ATIC (Bifunctional purine biosynthesis protein ATIC) in Macaca mulatta

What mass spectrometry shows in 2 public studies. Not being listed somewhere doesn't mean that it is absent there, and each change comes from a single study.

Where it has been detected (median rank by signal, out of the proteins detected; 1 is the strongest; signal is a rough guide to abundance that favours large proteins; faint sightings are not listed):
* thymus | rank 550 of 6800 (1 study)
* fallopian tube | rank 600 of 6400 (1 study)
* uterus | rank 560 of 4800 (1 study)
* adrenal gland | rank 680 of 7100 (1 study)
* stomach | rank 670 of 6600 (1 study)
* cecum | rank 680 of 6500 (1 study)
* pituitary gland | rank 740 of 7200 (1 study)
* ileocecum | rank 690 of 5300 (1 study)
* aortic arch | rank 680 of 4800 (1 study)
* ovary | rank 650 of 4400 (1 study)
* kidney | rank 870 of 5900 (1 study)
* lung | rank 910 of 6200 (1 study)
* femoral artery | rank 690 of 3500 (1 study)
* duodenum | rank 900 of 5900 (1 study)
* skin of back | rank 880 of 5300 (1 study)
* spleen | rank 990 of 6400 (1 study)
* carotid artery | rank 870 of 4500 (1 study)
* pancreas | rank 1000 of 5300 (1 study)
* liver | rank 1000 of 4900 (1 study)
* hypothalamus | rank 1100 of 6100 (1 study)
* femoral vein | rank 890 of 3300 (1 study)
* hippocampus | rank 1200 of 5800 (1 study)
* supramarginal gyrus | rank 1300 of 6200 (1 study)
* superior temporal gyrus | rank 1300 of 6000 (1 study)
* thyroid gland | rank 1200 of 5000 (1 study)
* facial skin | rank 1000 of 3400 (1 study)
* frontal pole | rank 1300 of 6000 (1 study)
* heart | rank 1700 of 3300 (1 study)

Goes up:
* gestation day 110 vs day 85, in albumin-depleted amniotic fluid from pregnant rhesus macaques: 1.5-fold (n=7)